# Homo sapiens DLEC1 (Deleted in lung and esophageal cancer protein 1)

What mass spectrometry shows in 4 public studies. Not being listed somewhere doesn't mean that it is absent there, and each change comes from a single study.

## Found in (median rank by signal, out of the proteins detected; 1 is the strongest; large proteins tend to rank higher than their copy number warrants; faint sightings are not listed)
  sperm | #2700 of 5000 (3 studies, 1800 to 3400)
  cardiac endothelial cells | #5200 of 8400 (1 study)
  kidney endothelial cells | #5300 of 8500 (1 study)
  blood outgrowth endothelial cells | #5500 of 8300 (1 study)
  aortic endothelial cells | #5700 of 8600 (1 study)
  brain endothelial cells | #5800 of 8500 (1 study)